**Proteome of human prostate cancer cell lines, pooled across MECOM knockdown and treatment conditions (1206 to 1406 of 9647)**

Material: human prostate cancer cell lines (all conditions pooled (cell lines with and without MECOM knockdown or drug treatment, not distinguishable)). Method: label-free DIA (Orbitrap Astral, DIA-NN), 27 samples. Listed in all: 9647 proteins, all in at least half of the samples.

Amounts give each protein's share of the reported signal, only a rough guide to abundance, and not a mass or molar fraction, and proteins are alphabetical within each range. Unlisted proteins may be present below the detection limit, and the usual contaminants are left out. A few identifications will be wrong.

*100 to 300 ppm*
* sn-1-specific diacylglycerol lipase ABHD11 (ABHD11)
* Abl interactor 1 (ABI1)
* Proteasomal ubiquitin receptor ADRM1 (ADRM1)
* Adenylosuccinate lyase (ADSL)
* Mitochondrial inner membrane m-AAA protease component AFG3L2 (AFG3L2)
* Aldehyde dehydrogenase family 3 member A2 (ALDH3A2)
* Alpha-aminoadipic semialdehyde dehydrogenase (ALDH7A1)
* AP-1 complex subunit beta-1 (AP1B1)
* AP-1 complex subunit mu-2 (AP1M2)
* Adipocyte plasma membrane-associated protein (APMAP)
* ADP-ribosylation factor 5 (ARF5)
* ADP-ribosylation factor 6 (ARF6)
* ADP-ribosylation factor-like protein 8B (ARL8B)
* Actin-related protein 2/3 complex subunit 1B (ARPC1B)
* ATP synthase F(0) complex subunit j, mitochondrial (ATP5MJ)
* V-type proton ATPase subunit d 1 (ATP6V0D1)
* V-type proton ATPase subunit E 1 (ATP6V1E1)
* Tyrosine-protein kinase BAZ1B (BAZ1B)
* BRCA2 and CDKN1A-interacting protein (BCCIP)
* Calcium/calmodulin-dependent protein kinase type II subunit delta (CAMK2D)
* Calpain small subunit 1 (CAPNS1)
* Calcium-regulated heat-stable protein 1 (CARHSP1)
* Cysteine--tRNA ligase, cytoplasmic (CARS1)
* Catalase (CAT)
* Parafibromin (CDC73)
* Cyclin-dependent kinase 2 (CDK2)
* Cilia- and flagella-associated protein 20 (CFAP20)
* Charged multivesicular body protein 4b (CHMP4B)
* Chromatin accessibility complex protein 1 (CHRAC1)
* CDGSH iron-sulfur domain-containing protein 1 (CISD1)
* Mitochondrial disaggregase (CLPB)
* Clathrin light chain B (CLTB)
* Clustered mitochondria protein homolog (CLUH)
* Carboxymethylenebutenolidase homolog (CMBL)
* Coatomer subunit epsilon (COPE)
* COP9 signalosome complex subunit 6 (COPS6)
* Carnitine O-palmitoyltransferase 1, liver isoform (CPT1A)
* Casein kinase I isoform alpha (CSNK1A1)
* Cysteine and glycine-rich protein 1 (CSRP1)
* CTP synthase 1 (CTPS1)
* Dipeptidyl peptidase 1 (CTSC)
* Cytoplasmic FMR1-interacting protein 1 (CYFIP1)
* Lanosterol 14-alpha demethylase (CYP51A1)
* Lipoamide acyltransferase component of branched-chain alpha-keto acid dehydrogenase complex, mitochondrial (DBT)
* Dephospho-CoA kinase domain-containing protein (DCAKD)
* mRNA-decapping enzyme 1A (DCP1A)
* L-xylulose reductase (DCXR)
* ATP-dependent RNA helicase DDX19A (DDX19A)
* Probable ATP-dependent RNA helicase DDX23 (DDX23)
* ATP-dependent RNA helicase DDX42 (DDX42)
* Density-regulated protein (DENR)
* Dehydrogenase/reductase SDR family member 7 (DHRS7)
* DnaJ homolog subfamily A member 2 (DNAJA2)
* DnaJ homolog subfamily B member 11 (DNAJB11)
* DnaJ homolog subfamily C member 7 (DNAJC7)
* Dolichol-phosphate mannosyltransferase subunit 1 (DPM1)
* Dynein light chain 1, cytoplasmic (DYNLL1)
* 3-beta-hydroxysteroid-Delta(8),Delta(7)-isomerase (EBP)
* Eukaryotic translation initiation factor 3 subunit M (EIF3M)
* Eukaryotic translation initiation factor 5B (EIF5B)
* Ribosomal RNA small subunit methyltransferase NEP1 (EMG1)
* FAS-associated factor 2 (FAF2)
* NADPH:adrenodoxin oxidoreductase, mitochondrial (FDXR)
* Pre-mRNA 3'-end-processing factor FIP1 (FIP1L1)
* pre-rRNA 2'-O-ribose RNA methyltransferase FTSJ3 (FTSJ3)
* Polypeptide N-acetylgalactosaminyltransferase 2 (GALNT2)
* Guanine nucleotide-binding protein subunit alpha-13 (GNA13)
* Guanine nucleotide-binding protein G(i) subunit alpha-1 (GNAI1)
* Guanine nucleotide-binding protein G(s) subunit alpha isoforms short (GNAS)
* N-acetylglucosamine-6-sulfatase (GNS)
* COP9 signalosome complex subunit 1 (GPS1)
* Growth factor receptor-bound protein 2 (GRB2)
* Transcription initiation factor IIA subunit 1 (GTF2A1)
* General transcription factor IIF subunit 1 (GTF2F1)
* Hexokinase HKDC1 (HKDC1)
* Heme oxygenase 2 (HMOX2)
* Heat shock protein 105 kDa (HSPH1)
* Insulin-like growth factor 2 mRNA-binding protein 3 (IGF2BP3)
* Protein Red (IK)
* Integrin-linked kinase-associated serine/threonine phosphatase 2C (ILKAP)
* Inositol monophosphatase 1 (IMPA1)
* DNA ligase 1 (LIG1)
* U6 snRNA-associated Sm-like protein LSm4 (LSM4)
* U6 snRNA-associated Sm-like protein LSm6 (LSM6)
* Lanosterol synthase (LSS)
* Leukotriene A-4 hydrolase (LTA4H)
* Microtubule-associated protein 1 light chain 3 beta 2 (MAP1LC3B2/MAP1LC3B)
* Dual specificity mitogen-activated protein kinase kinase 1 (MAP2K1)
* Mitogen-activated protein kinase 14 (MAPK14)
* Myristoylated alanine-rich C-kinase substrate (MARCKS)
* Malignant T-cell-amplified sequence 1 (MCTS1)
* NAD-dependent malic enzyme, mitochondrial (ME2)
* Protein MIX23 (MIX23)
* Mortality factor 4-like protein 2 (MORF4L2)
* Large ribosomal subunit protein uL11m (MRPL11)
* Large ribosomal subunit protein uL15m (MRPL15)
* Large ribosomal subunit protein bL17m (MRPL17)
* Large ribosomal subunit protein mL39 (MRPL39)
* Large ribosomal subunit protein mL41 (MRPL41)
* Large ribosomal subunit protein mL50 (MRPL50)
* Large ribosomal subunit protein mL54 (MRPL54)
* Large ribosomal subunit protein mL62 (MRPL58)
* Large ribosomal subunit protein bL9m (MRPL9)
* Small ribosomal subunit protein bS1m (MRPS28)
* Small ribosomal subunit protein mS34 (MRPS34)
* Moesin (MSN)
* Myosin-14 (MYH14)
* Unconventional myosin-VI (MYO6)
* N-alpha-acetyltransferase 50 (NAA50)
* NEDD8-activating enzyme E1 regulatory subunit (NAE1)
* Nuclear cap-binding protein subunit 1 (NCBP1)
* Nuclear cap-binding protein subunit 2 (NCBP2)
* Protein NDRG3 (NDRG3)
* NADH dehydrogenase [ubiquinone] 1 alpha subcomplex subunit 10, mitochondrial (NDUFA10)
* NADH dehydrogenase [ubiquinone] 1 alpha subcomplex subunit 8 (NDUFA8)
* NADH dehydrogenase [ubiquinone] 1 alpha subcomplex assembly factor 3 (NDUFAF3)
* NADH dehydrogenase [ubiquinone] 1 beta subcomplex subunit 5, mitochondrial (NDUFB5)
* NADH-ubiquinone oxidoreductase 75 kDa subunit, mitochondrial (NDUFS1)
* NADH dehydrogenase [ubiquinone] iron-sulfur protein 2, mitochondrial (NDUFS2)
* NADH dehydrogenase [ubiquinone] flavoprotein 1, mitochondrial (NDUFV1)
* Nuclear factor 1 X-type (NFIX)
* BOS complex subunit NOMO1 (NOMO1)
* RNA cytosine C(5)-methyltransferase NSUN2 (NSUN2)
* Cancer-related nucleoside-triphosphatase (NTPCR)
* Cytosolic Fe-S cluster assembly factor NUBP2 (NUBP2)
* Nuclear pore complex protein Nup50 (NUP50)
* Oligosaccharyltransferase complex subunit OSTC (OSTC)
* PAX3- and PAX7-binding protein 1 (PAXBP1)
* Lymphokine-activated killer T-cell-originated protein kinase (PBK)
* Programmed cell death protein 6 (PDCD6)
* 2',5'-phosphodiesterase 12 (PDE12)
* Prefoldin subunit 1 (PFDN1)
* Phosphopentomutase (PGM2)
* Phosphoacetylglucosamine mutase (PGM3)
* Glycerol-3-phosphate phosphatase (PGP)
* PHD finger-like domain-containing protein 5A (PHF5A)
* Peptidyl-prolyl cis-trans isomerase NIMA-interacting 1 (PIN1)
* Pirin (PIR)
* GDP-fucose protein O-fucosyltransferase 1 (POFUT1)
* Peptidyl-prolyl cis-trans isomerase D (PPID)
* Serine/threonine-protein phosphatase PP1-gamma catalytic subunit (PPP1CC)
* cAMP-dependent protein kinase catalytic subunit alpha (PRKACA)
* U4/U6 small nuclear ribonucleoprotein Prp31 (PRPF31)
* Protein PRRC1 (PRRC1)
* Tyrosine-protein phosphatase non-receptor type 11 (PTPN11)
* Transcriptional activator protein Pur-alpha (PURA)
* Pyrroline-5-carboxylate reductase 2 (PYCR2)
* Glycogen phosphorylase, brain form (PYGB)
* Partner of Y14 and mago (PYM1)
* Ras-related protein Rab-11B (RAB11B)
* Ras-related protein Rab-21 (RAB21)
* Ras-related protein Rab-8B (RAB8B)
* Retinoblastoma-like protein 1 (RBL1)
* ATP-dependent DNA helicase Q1 (RECQL)
* Replication factor C subunit 4 (RFC4)
* Mitochondrial Rho GTPase 2 (RHOT2)
* Ribosomal protein uL30-like (RPL7L1)
* RRP12-like protein (RRP12)
* Ribosome biogenesis regulatory protein homolog (RRS1)
* Sorting and assembly machinery component 50 homolog (SAMM50)
* Secretory carrier-associated membrane protein 3 (SCAMP3)
* Secretory carrier-associated membrane protein 4 (SCAMP4)
* Protein transport protein Sec23A (SEC23A)
* Protein transport protein Sec23B (SEC23B)
* Protein transport protein Sec61 subunit alpha isoform 1 (SEC61A1)
* Septin-9 (SEPTIN9)
* Splicing factor 3A subunit 2 (SF3A2)
* SWI/SNF-related matrix-associated actin-dependent regulator of chromatin subfamily A member 4 (SMARCA4)
* SWI/SNF complex subunit SMARCC1 (SMARCC1)
* Structural maintenance of chromosomes protein 3 (SMC3)
* U5 small nuclear ribonucleoprotein 40 kDa protein (SNRNP40)
* U1 small nuclear ribonucleoprotein C (SNRPC)
* SNW domain-containing protein 1 (SNW1)
* Sorting nexin-2 (SNX2)
* Sorting nexin-3 (SNX3)
* Signal recognition particle subunit SRP68 (SRP68)
* Signal recognition particle receptor subunit beta (SRPRB)
* Signal transducer and activator of transcription 1-alpha/beta (STAT1)
* Serine/threonine-protein kinase 24 (STK24)
* Dolichyl-diphosphooligosaccharide--protein glycosyltransferase subunit STT3B (STT3B)
* Transport and Golgi organization protein 2 homolog (TANGO2)
* Testin (TES)
* THO complex subunit 3 (THOC3)
* Thymocyte nuclear protein 1 (THYN1)
* Triokinase/FMN cyclase (TKFC)
* Transmembrane emp24 domain-containing protein 2 (TMED2)
* Transmembrane emp24 domain-containing protein 7 (TMED7)
* Transmembrane protein 205 (TMEM205)
* Tropomodulin-3 (TMOD3)
* Tumor protein D52 (TPD52)
* Tripeptidyl-peptidase 1 (TPP1)
* Trafficking protein particle complex subunit 3 (TRAPPC3)
* tRNA methyltransferase 10 homolog C (TRMT10C)
* Multifunctional methyltransferase subunit TRM112-like protein (TRMT112)
* Translin (TSN)
* UDP-N-acetylhexosamine pyrophosphorylase (UAP1)
* Ubiquitin-conjugating enzyme E2 E2 (UBE2E2)
* Ubiquitin carboxyl-terminal hydrolase isozyme L5 (UCHL5)
* Ubiquitin-fold modifier-conjugating enzyme 1 (UFC1)
* WW domain-binding protein 11 (WBP11)
* Methylosome protein WDR77 (WDR77)